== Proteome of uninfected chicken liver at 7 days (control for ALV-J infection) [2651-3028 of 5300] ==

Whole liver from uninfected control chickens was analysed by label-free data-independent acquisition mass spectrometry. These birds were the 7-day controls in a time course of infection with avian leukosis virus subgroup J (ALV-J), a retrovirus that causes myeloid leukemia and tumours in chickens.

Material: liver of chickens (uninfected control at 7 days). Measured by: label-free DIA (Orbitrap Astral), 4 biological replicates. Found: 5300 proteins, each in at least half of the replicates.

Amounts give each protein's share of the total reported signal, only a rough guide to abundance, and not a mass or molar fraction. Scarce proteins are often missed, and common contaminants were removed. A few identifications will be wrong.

Peptidyl-prolyl cis-trans isomerase (PIN4): 43 ppm; Indoleamine 2,3-dioxygenase 2 (IDO2): 43 ppm; peptidylprolyl isomerase (FKBP15): 43 ppm; Cyclin K (CCNK): 43 ppm; Pumilio RNA binding family member 3 (PUM3): 43 ppm; Rho GTPase activating protein 17 (ARHGAP17): 43 ppm; Ubiquitin-like-conjugating enzyme ATG3 (ATG3): 43 ppm; Nucleoporin 62 (NUP62): 43 ppm; Nucleoredoxin (NXN): 43 ppm; Acyl-coenzyme A thioesterase 1 (A0A8V0ZG55): 43 ppm; RNA helicase (DDX21): 43 ppm; Insulin-like growth factor 2 mRNA-binding protein 1 (IGF2BP1): 43 ppm; Pipecolic acid and sarcosine oxidase (PIPOX): 43 ppm; Suppressor of tumorigenicity 14 protein homolog (ST14): 43 ppm; GDP-Man:Man(3)GlcNAc(2)-PP-Dol alpha-1,2-mannosyltransferase (ALG11): 43 ppm; Sad1 and UNC84 domain containing 2 (SUN2): 43 ppm; Cullin 4A (CUL4A): 43 ppm; Cytokine-like nuclear factor N-PAC (GLYR1): 43 ppm; Ankyrin repeat domain 12 (ANKRD12): 43 ppm, detected in 2 of 4.
Secretory carrier-associated membrane protein (SCAMP3): 43 ppm; Ankyrin repeat domain 13A (ANKRD13A): 43 ppm; Rab3 GTPase-activating protein catalytic subunit (RAB3GAP1): 43 ppm; gamma-glutamylcyclotransferase (GGCT): 43 ppm; cAMP-regulated phosphoprotein 19 (ARPP19): 43 ppm; Asparagine synthetase [glutamine-hydrolyzing] (ASNS): 43 ppm; Guanine nucleotide-binding protein subunit alpha (GNAQ): 42 ppm; ubiquitinyl hydrolase 1 (USP24): 42 ppm; Nucleoporin 88 (NUP88): 42 ppm; Cytohesin 1 (CYTH1): 42 ppm; Bis(5'-nucleosyl)-tetraphosphatase [asymmetrical] (NUDT2): 42 ppm; NADH dehydrogenase [ubiquinone] 1 alpha subcomplex assembly factor 3 (NDUFAF3): 42 ppm; Sodium/potassium-transporting ATPase subunit beta-3 (ATP1B3): 42 ppm; Thioredoxin reductase 1, cytoplasmic (TXNRD1): 42 ppm; dipeptidyl-peptidase IV (DPP9): 42 ppm; EMG1, N1-specific pseudouridine methyltransferase (EMG1): 42 ppm; KRR1 small subunit processome component (KRR1): 42 ppm; THUMP domain containing 3 (THUMPD3): 42 ppm; Adenosine deaminase (ADA): 42 ppm.
Cysteine dioxygenase (CDO1): 42 ppm; phenylalanine--tRNA ligase (A0A8V0X9C6): 42 ppm; Endothelin-converting enzyme 1 (ECE1): 42 ppm; Exportin 5 (XPO5): 42 ppm; Ubiquitin carboxyl-terminal hydrolase (USP4): 42 ppm; Thioredoxin reductase-like selenoprotein T (SELENOT): 42 ppm; Lon protease homolog 2, peroxisomal (LONP2): 42 ppm; Sorting nexin family member 27 (SNX27): 42 ppm; Mitochondrial Rho GTPase 2 (RHOT2): 42 ppm; ATP binding cassette subfamily F member 2 (ABCF2): 42 ppm; Family with sequence similarity 103 member A1 (FAM103A1): 42 ppm; Carboxypeptidase Q (CPQ): 42 ppm; Aspartylglucosaminidase (AGA): 42 ppm; Protein NDRG3 (LOC107057310): 42 ppm; Ragulator complex protein LAMTOR3 (LAMTOR3): 42 ppm; RanBD1 domain-containing protein (LOC112533198): 42 ppm; Cullin 2 (CUL2): 42 ppm; non-specific serine/threonine protein kinase (SIK3): 42 ppm; Tyrosine-protein kinase Yes (YES1): 41 ppm.
CASK interacting protein 2 (CASKIN2): 41 ppm; MYB binding protein 1a (MYBBP1A): 41 ppm; Spermidine synthase (SRM): 41 ppm; Serine palmitoyltransferase 1 (SPTLC1): 41 ppm; WASH complex subunit 5 (WASHC5): 41 ppm; E3 ubiquitin-protein ligase CHIP (STUB1): 41 ppm; Heat shock 70 kDa protein 14 (HSPA14): 41 ppm; Hydroxysteroid dehydrogenase-like protein 1 (HSDL1): 41 ppm; PrdX deacylase domain-containing protein 1 (PRORSD1P): 41 ppm; Tensin-1 (TNS1): 41 ppm; Solute carrier family 22 member 18 (SLC22A18): 41 ppm; UDP-glucose 4-epimerase (GALE): 41 ppm; Abhydrolase domain containing 1 (ABHD1): 41 ppm; Lysosomal alpha-glucosidase (GAA): 41 ppm; Methionine aminopeptidase 2 (METAP2): 41 ppm; Gem nuclear organelle associated protein 5 (GEMIN5): 41 ppm; DnaJ homolog subfamily B member 6 (DNAJB6): 41 ppm; Selenoprotein O (SELENOO): 41 ppm; N-myc and STAT interactor (NMI): 41 ppm.
Neutral cholesterol ester hydrolase 1 (NCEH1): 41 ppm; phosphoinositide 5-phosphatase (INPP5B): 41 ppm; Small ribosomal subunit protein mS39 (PTCD3): 41 ppm; NIDO domain-containing protein (A0A8V0X134): 41 ppm; Ring finger protein 213 (RNF213): 41 ppm; NECAP endocytosis associated 2 (NECAP2): 41 ppm; Transcription initiation factor IIB (GTF2B): 41 ppm; Tryptophan--tRNA ligase, cytoplasmic (WARS): 41 ppm; inositol-3-phosphate synthase (ISYNA1): 41 ppm; CRK like proto-oncogene, adaptor protein (CRKL): 41 ppm; Unconventional myosin-VI (MYO6): 41 ppm; Serum amyloid A protein (SAA): 41 ppm; Sphingomyelin phosphodiesterase 1 (SMPD1): 41 ppm; Rap1 GTPase-GDP dissociation stimulator 1 (RAP1GDS1): 41 ppm; Peptide-N(4)-(N-acetyl-beta-glucosaminyl)asparagine amidase (NGLY1): 41 ppm; Ankyrin repeat and MYND domain-containing protein 2 (ANKMY2): 41 ppm; CAP-Gly domain-containing linker protein 1 (CLIP1): 41 ppm; SCY1 like pseudokinase 2 (SCYL2): 41 ppm; Translocation protein SEC62 (SEC62): 40 ppm.
Nucleoporin 37 (NUP37): 40 ppm; Allograft inflammatory factor 1 like (C9ORF58): 40 ppm; mannosyl-glycoprotein endo-beta-N-acetylglucosaminidase (ENGASE): 40 ppm; YKT6 v-SNARE homolog (S. cerevisiae) (YKT6): 40 ppm; Mini-chromosome maintenance complex-binding protein (MCMBP): 40 ppm; Host cell factor C2 (HCFC2): 40 ppm; Transmembrane protein 161A (TMEM161A): 40 ppm; DExD/H-box helicase 60 (DDX60): 40 ppm, detected in 3 of 4; BMP2 inducible kinase (BMP2K): 40 ppm; IBA57 homolog, iron-sulfur cluster assembly (IBA57): 40 ppm; Glucosamine-6-phosphate isomerase (GNPDA1): 40 ppm; Glutathione S-transferase theta-1 (GSTT1): 40 ppm; Palmitoyl-protein thioesterase ABHD10, mitochondrial (ABHD10): 40 ppm; RNA-binding protein NOB1 (NOB1): 40 ppm; Cullin-5 (CUL5): 40 ppm; Phosphoribosyl pyrophosphate synthase-associated protein 2 (PRPSAP2): 40 ppm; Splicing regulatory glutamic acid and lysine rich protein 1 (SREK1): 40 ppm; protein-serine/threonine phosphatase (PPM1G): 40 ppm; Golgi SNAP receptor complex member 2 (GOSR2): 40 ppm.
DnaJ heat shock protein family (Hsp40) member C7 (DNAJC7): 40 ppm; RBR-type E3 ubiquitin transferase (ARIH1): 40 ppm; Formin-binding protein 1-like (FNBP1L): 40 ppm; Glyoxylate reductase/hydroxypyruvate reductase (A0A1L1RQP3): 40 ppm; Mitochondrial antiviral signaling protein (MAVS): 40 ppm; Phosphodiesterase 12 (PDE12): 40 ppm; SEC24 homolog B, COPII coat complex component (SEC24B): 40 ppm; protein disulfide-isomerase (TMX3): 40 ppm; Transmembrane anterior posterior transformation protein 1 homolog (TAPT1): 40 ppm; Enhancer of rudimentary homolog (ERH): 40 ppm; Small ribosomal subunit protein uS15m (MRPS15): 40 ppm; Serpin family F member 1 (SERPINF1): 40 ppm; GTP binding protein 4 (GTPBP4): 40 ppm; Cytochrome P450 family 7 subfamily B member 1 (CYP7B1): 40 ppm; Prefoldin subunit 5 (PFDN5): 40 ppm; ATP synthase, H+ transporting, mitochondrial Fo complex subunit s (factor B) (ATP5S): 40 ppm; Tyrosine-protein phosphatase non-receptor type 1 (PTPN1): 39 ppm; PMS1 homolog 1, mismatch repair system component (PMS1): 39 ppm, detected in 3 of 4; Sorting nexin-17 (SNX17): 39 ppm.
TAP binding protein like (TAPBPL): 39 ppm; vesicle-fusing ATPase (VPS4A): 39 ppm; Ataxin 2 (ATXN2): 39 ppm; C2orf72-like C-terminal domain-containing protein (A0A8V0YYR4): 39 ppm; RNA helicase (DDX47): 39 ppm; Angel homolog 2 (ANGEL2): 39 ppm; Solute carrier family 2 member 5 (SLC2A5): 39 ppm; Ribosome biogenesis regulatory protein (RRS1): 39 ppm; Serine hydrolase-like (pseudo (SERHL): 39 ppm; Adaptor related protein complex 3 sigma 1 subunit (AP3S1): 39 ppm; COMP protein (COMP): 39 ppm; Aquarius intron-binding spliceosomal factor (AQR): 39 ppm; Integrin subunit alpha 1 (ITGA1): 39 ppm; Jupiter microtubule associated homolog 2 (A0A8V0ZAT2): 39 ppm; Ribosome biogenesis protein NSA2 homolog (NSA2): 39 ppm; ADP ribosylation factor like GTPase 10 (ARL10): 39 ppm; Golgin subfamily A conserved domain-containing protein (GOLGA2): 39 ppm; Wolframin ER transmembrane glycoprotein (WFS1): 39 ppm; Protein tyrosine phosphatase non-receptor type 23 (PTPN23): 39 ppm.
Stromal membrane-associated protein 2 (SMAP2): 39 ppm; Chitobiase (CTBS): 39 ppm; Uncharacterized protein (TOMM40L): 39 ppm; Exocyst complex component Sec8 (EXOC4): 39 ppm; Heterogeneous nuclear ribonucleoprotein U like 1 (HNRNPUL1): 39 ppm; Protein YIPF (YIPF1): 39 ppm; THO complex 6 (LOC121108727): 39 ppm; Helicase with zinc finger 2 (HELZ2): 39 ppm; Proteasomal ubiquitin receptor ADRM1 (ADRM1): 39 ppm; SH3 domain-binding glutamic acid-rich-like protein (SH3BGRL2): 39 ppm; Ankyrin 1 (ANK1): 39 ppm; Golgin subfamily A member 5 (GOLGA5): 39 ppm; Uncharacterized protein (NENF): 39 ppm; Acyl-coenzyme A thioesterase THEM4 (THEM4): 39 ppm; Nucleoporin 155 (NUP155): 39 ppm; Ena/VASP-like protein (EVL): 39 ppm; Dual specificity phosphatase 22 (DUSP22): 38 ppm; Translation initiation factor eIF2 assembly protein (CDC123): 38 ppm; DNA replication licensing factor MCM6 (MCM6): 38 ppm.
Establishment of sister chromatid cohesion N-acetyltransferase 2 (ESCO2): 38 ppm, detected in 3 of 4; GPI-anchor transamidase (PIGK): 38 ppm; Sequestosome 1 (SQSTM1): 38 ppm; Mitochondrial ribosomal protein S18C (MRPS18C): 38 ppm; Septin (SEPTIN8): 38 ppm; Amidase domain-containing protein (FAAH2): 38 ppm; ditrans,polycis-polyprenyl diphosphate synthase [(2E,6E)-farnesyldiphosphate specific] (NUS1): 38 ppm; PITH domain containing 1 (PITHD1): 38 ppm; Splicing factor 3b subunit 4 (SF3B4): 38 ppm; Protein phosphatase methylesterase 1 (PPME1): 38 ppm; RRM domain-containing protein (A0A8V0X2U1): 38 ppm; Thioredoxin domain-containing protein 9 (TXNDC9): 38 ppm; Chromosome 1 open reading frame 50 (C1orf50): 38 ppm; Protocadherin 1 (PCDH1): 38 ppm; AarF domain containing kinase 2 (ADCK2): 38 ppm; Ras-related protein Rab-25 (RAB25): 38 ppm; Serine/threonine-protein phosphatase (PPP1CC): 38 ppm; Dystroglycan 1 (DAG1): 38 ppm; RAB9A, member RAS onco family (RAB9A): 38 ppm.
Tubulin gamma chain (TUBG1): 38 ppm; Transcription elongation factor SPT4 (SUPT4H1): 38 ppm; Reticulon 4 interacting protein 1 (RTN4IP1): 38 ppm; CAP-Gly domain-containing protein (TBCB): 38 ppm; BRISC and BRCA1 A complex member 1 (BABAM1): 38 ppm; HECT and RLD domain containing E3 ubiquitin protein ligase 4 (HERC4): 38 ppm; Rae1 protein homolog (RAE1): 38 ppm; Amine oxidase (AOC1): 38 ppm; RRP12-like protein (RRP12): 38 ppm; Ubiquitin-like protein 5 (UBL5): 38 ppm, detected in 3 of 4; Metallothionein (MT4): 38 ppm; Bone marrow stromal antigen 2 (LOC107055361): 38 ppm; Transcription elongation factor (TCEA1): 38 ppm; BTB domain-containing protein (KCTD12B): 37 ppm; Acyl-CoA dehydrogenase family member 11 (A0A8V0Z234): 37 ppm; Disco interacting protein 2 homolog B (DIP2B): 37 ppm; Family with sequence similarity 45 member A (FAM45A): 37 ppm; Interferon regulatory factor 3 (IRF3): 37 ppm; High mobility group protein B2 (HMGB2): 37 ppm.
Annexin (ANXA1): 37 ppm; Eukaryotic translation initiation factor 4E binding protein 1 (EIF4EBP1): 37 ppm; SWI/SNF-related matrix-associated actin-dependent regulator of chromatin subfamily B member 1 (SMARCB1): 37 ppm; Nucleoporin 153 (NUP153): 37 ppm; Guanine nucleotide-binding protein G(i) subunit alpha-1 (GNAI1): 37 ppm; Macrophage stimulating 1 (hepatocyte growth factor-like) (MST1): 37 ppm; Mitochondrial coenzyme A transporter SLC25A42 (SLC25A42): 37 ppm; Retinoic acid receptor responder protein 2 (RARRES2): 37 ppm; peptidylprolyl isomerase (FKBP7): 37 ppm; Charged multivesicular body protein 2a (CHMP2A): 37 ppm; Leukocyte surface antigen CD47 (CD47): 37 ppm; TRMT1-like protein (TRMT1L): 37 ppm; CCAAT/enhancer binding protein zeta (CEBPZ): 37 ppm; Palmdelphin (PALMD): 37 ppm; Mitochondrial nucleoid factor 1 (C26H6ORF125): 37 ppm; TBC1 domain family member 9B (TBC1D9B): 37 ppm; Calcineurin B homologous protein 1 (CHP1): 37 ppm; Spermatogenesis associated 5 like 1 (SPATA5L1): 37 ppm; Sidoreflexin (SFXN3): 37 ppm.
Protein dpy-30 homolog (DPY30): 37 ppm; Ribose-phosphate pyrophosphokinase 1 (PRPS1L1): 37 ppm; Protein O-glucosyltransferase 1 (POGLUT1): 37 ppm; Serine/threonine-protein phosphatase 2A 55 kDa regulatory subunit B (PPP2R2A): 37 ppm; Solute carrier family 43 member 3 (SLC43A3): 37 ppm; Mitochondrial outer membrane protein SLC25A46 (SLC25A46): 37 ppm; Aminopeptidase (ENPEP): 37 ppm; Chromosome 8 open reading frame 82 (C2H8orf82): 37 ppm; Proto-oncogene tyrosine-protein kinase Src (SRC): 37 ppm; serine--tRNA ligase (SARS2): 37 ppm; Alanyl-tRNA synthetase domain containing 1 (AARSD1): 37 ppm; Maspardin (SPG21): 37 ppm; E3 ubiquitin-protein ligase listerin (LTN1): 37 ppm; Multivesicular body subunit 12B (MVB12B): 37 ppm; Integrin alpha-V (ITGAV): 36 ppm; Phospholipid phosphatase 1 (PLPP1): 36 ppm; Pre-mRNA-splicing factor SPF27 (BCAS2): 36 ppm; Leucine-rich repeat-containing protein 40 (LRRC40): 36 ppm; Guanylate kinase 1 (A0A8V1ACL2): 36 ppm.
RAB35, member RAS onco family (RAB35): 36 ppm; Transcription elongation factor SPT5 (SUPT5H): 36 ppm; Lysozyme C (LYZ): 36 ppm; Nuclear transcription factor Y subunit gamma (NFYC): 36 ppm; ENAH actin regulator (ENAH): 36 ppm; N-acylneuraminate cytidylyltransferase (CMAS): 36 ppm; Ceramide-1-phosphate transfer protein (CPTP): 36 ppm; Insulin like growth factor 2 receptor (IGF2R): 36 ppm; DnaJ homolog subfamily A member 1 (DNAJA1): 36 ppm; G kinase anchoring protein 1 (GKAP1): 36 ppm; 3'-phosphoadenosine 5'-phosphosulfate synthase 1 (PAPSS1): 36 ppm; Mitochondrial ribosomal protein S18A (MRPS18A): 36 ppm; Hepatoma-derived growth factor-related protein 2 (HDGFRP2): 36 ppm; RAS like proto-oncogene A (RALA): 36 ppm; Desmoglein 2 (DSG2): 36 ppm; Acylphosphatase-2 (ACYP2): 36 ppm; Neurexin-1 (NRXN1): 36 ppm; NAD-capped RNA hydrolase NUDT12 (NUDT12): 36 ppm; Neurotrimin (NTM): 36 ppm.
Serum/glucocorticoid regulated kinase 2 (SGK2): 36 ppm; Calpain-1 catalytic subunit (CAPN1): 36 ppm; Succinyl-CoA:3-ketoacid-coenzyme A transferase (OXCT1): 36 ppm; Parvin alpha (PARVA): 36 ppm; BolA family member 1 (LOC107049580): 36 ppm; Meningioma expressed antigen 5 (hyaluronidase) (MGEA5): 36 ppm; CCR4-NOT transcription complex subunit 2 (CNOT2): 36 ppm; sn-1-specific diacylglycerol lipase ABHD11 (ABHD11): 36 ppm; Tubulin-specific chaperone E (TBCE): 36 ppm; Nucleolar protein interacting with the FHA domain of MKI67 (NIFK): 36 ppm; Tumor suppressing subtransferable candidate 1 (TSSC1): 36 ppm; Syntrophin beta 1 (SNTB1): 36 ppm; Cystatin (P01038): 36 ppm; FRY like transcription coactivator (FRYL): 36 ppm; Cytoplasmic linker associated protein 2 (CLASP2): 35 ppm; FAD synthase (FLAD1): 35 ppm; mitogen-activated protein kinase kinase (MAP2K4): 35 ppm; Ribonuclease homolog (P30374): 35 ppm; Serpin B6 (SERPINB10A): 35 ppm.
ER membrane protein complex subunit 6 (EMC6): 35 ppm; Agrin (AGRN): 35 ppm; Amine oxidase (MAOB): 35 ppm; Phosphoinositide phospholipase C (PLCD1): 35 ppm; DnaJ heat shock protein family (Hsp40) member C9 (DNAJC9): 35 ppm; Pleiotropic regulator 1 (PLRG1): 35 ppm; RNA polymerase II subunit D (POLR2D): 35 ppm; Mitochondrial inner membrane protease ATP23 (ATP23): 35 ppm; FGGY carbohydrate kinase domain containing (FGGY): 35 ppm; Laminin, beta 2 (laminin S) (LAMB2): 35 ppm; Nucleoporin 58 (NUP58): 35 ppm; Epithelial splicing regulatory protein 2 (ESRP2): 35 ppm; SHC-transforming protein 1 (SHC1): 35 ppm; Casein kinase I isoform alpha (CSNK1A1): 35 ppm; GLI pathogenesis related 2 (GLIPR2): 35 ppm; Mannosyltransferase (ALG9): 35 ppm; Nucleoporin 133 (NUP133): 35 ppm; Mitoguardin 2 (MIGA2): 35 ppm; Capping actin protein, gelsolin like (CAPG): 35 ppm.
Phosphorylase b kinase regulatory subunit (PHKA2): 35 ppm; Diaphanous related formin 2 (DIAPH2): 35 ppm; ADP-ribosylation factor-like protein 3 (ARL3): 35 ppm; Origin recognition complex subunit 1 (CC2D1A): 35 ppm; RUN and FYVE domain containing 1 (RUFY1): 35 ppm; Secretory carrier-associated membrane protein (SCAMP2): 35 ppm; Serine/threonine-protein kinase 4 (STK4): 35 ppm; Splicing factor 45 (RBM17): 35 ppm; Peptidyl-prolyl cis-trans isomerase (PPIH): 35 ppm; Tumor protein p53 inducible protein 3 (TP53I3): 35 ppm; Interferon regulatory factor 2 binding protein like (C5H14orf4): 35 ppm; Mitochondrial intermediate peptidase (MIPEP): 35 ppm; Methionine sulfoxide reductase B1 (MSRB1): 35 ppm; StAR related lipid transfer domain containing 10 (A0A8V0XCG4): 35 ppm; RNA helicase (DDX27): 35 ppm; Splicing factor 3a subunit 2 (SF3A2): 35 ppm; E3 ubiquitin-protein ligase (TRIP12): 35 ppm; RNA-binding protein 47 (RBM47): 35 ppm; Neurolysin, mitochondrial (NLN): 35 ppm.
THO complex subunit 5 homolog (THOC5): 35 ppm; Metabolism of cobalamin associated A (MMAA): 35 ppm; WASH complex subunit 1 (WASHC1): 35 ppm; non-specific serine/threonine protein kinase (KALRN): 35 ppm; Deoxyribonuclease TATDN1 (TATDN1): 34 ppm; Dynein light chain Tctex-type 3 (DYNLT3): 34 ppm; Raftlin (RFTN1): 34 ppm; ELKS/RAB6-interacting/CAST family member 1 (ERC1): 34 ppm; peptidylprolyl isomerase (PPWD1): 34 ppm; Ribonuclease H2 subunit B (RNASEH2B): 34 ppm; Pseudouridine synthase 7 (PUS7): 34 ppm; Replication factor A protein 2 (RPA2): 34 ppm; Tankyrase 1 binding protein 1 (TNKS1BP1): 34 ppm; Bifunctional heparan sulfate N-deacetylase/N-sulfotransferase 1 (NDST1): 34 ppm; non-specific serine/threonine protein kinase (CDC42BPB): 34 ppm; DNA-directed RNA polymerase subunit beta (POLR2B): 34 ppm; Peroxisomal membrane protein 4 (PXMP4): 34 ppm; 6-phosphofructo-2-kinase/fructose-2,6-biphosphatase 4 (PFKFB4): 34 ppm; COMM domain containing 4 (COMMD4): 34 ppm.
uridine/cytidine kinase (UCK1): 34 ppm; Sorting nexin 8 (SNX8): 34 ppm; Bromodomain adjacent to zinc finger domain 1B (BAZ1B): 34 ppm; rhomboid protease (PARL): 34 ppm; Cilia and flagella associated protein 70 (CFAP70): 34 ppm; KN motif and ankyrin repeat domains 3 (KANK3): 34 ppm; WW domain binding protein 2 (WBP2): 34 ppm; Dipeptidyl peptidase 4 (DPP4): 34 ppm; NEDD8-activating enzyme E1 regulatory subunit (NAE1): 34 ppm; histone acetyltransferase (CREBBP): 34 ppm; Ribokinase (RBKS): 34 ppm; Conserved oligomeric Golgi complex subunit 3 (COG3): 34 ppm; Solute carrier family 25 member 24 (SLC25A24): 34 ppm; ADP dependent glucokinase (ADPGK): 34 ppm; Iron-sulfur cluster assembly 2 (ISCA2): 34 ppm; Peptidyl-prolyl cis-trans isomerase (PPIL1): 34 ppm; CYFIP related Rac1 interactor B (FAM49B): 34 ppm; HECT domain E3 ubiquitin protein ligase 3 (HECTD3): 34 ppm; Diacylglycerol kinase (DGKZ): 34 ppm.
Erlin-1 (ERLIN1): 34 ppm; GYF domain-containing protein (A0A8V0X3W4): 34 ppm; Epsin 3 (EPN3): 34 ppm; Family with sequence similarity 173 member A (FAM173A): 34 ppm; Poly [ADP-ribose] polymerase (A0A8V0ZUP5): 34 ppm; Gallinacin-9 (GAL9): 34 ppm; LRRCT domain-containing protein (LOC100857333): 34 ppm, detected in 3 of 4; MAP7 domain containing 1 (MAP7D1): 34 ppm; DnaJ heat shock protein family (Hsp40) member C6 (DNAJC6): 34 ppm; SWI/SNF related, matrix associated, actin dependent regulator of chromatin, subfamily a, member 5 (SMARCA5): 34 ppm; LIM domain 7 (LMO7): 34 ppm; AVL9 cell migration associated (AVL9): 34 ppm; BAR/IMD domain-containing adapter protein 2 (BAIAP2): 34 ppm; Family with sequence similarity 98 member B (FAM98B): 34 ppm; NHS like 3 (KIAA1522): 34 ppm; Fatty acyl-CoA reductase (FAR2): 34 ppm; ATP-dependent RNA helicase (DDX24): 34 ppm.